## Uncharacterized protein YxbC (yxbC) in Bacillus subtilis

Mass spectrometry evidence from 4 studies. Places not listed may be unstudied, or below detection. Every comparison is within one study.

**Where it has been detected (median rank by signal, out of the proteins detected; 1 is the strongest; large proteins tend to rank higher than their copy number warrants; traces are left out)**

cultured cells — rank 550 of 1600 (3 studies, 210 to 1000)
pellicle biofilm — rank 760 of 2500 (1 study)

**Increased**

transition phase vs late exponential phase, wild type [Bacillus subtilis 168 cells grown in LB]: quantified only in WT transition (n=4)
20 h vs 8 h of biofilm growth [pellicle biofilm of Bacillus subtilis NCIB 3610]: 12× (n=3)
32 h vs 8 h of biofilm growth [pellicle biofilm of Bacillus subtilis NCIB 3610]: 16× (n=3)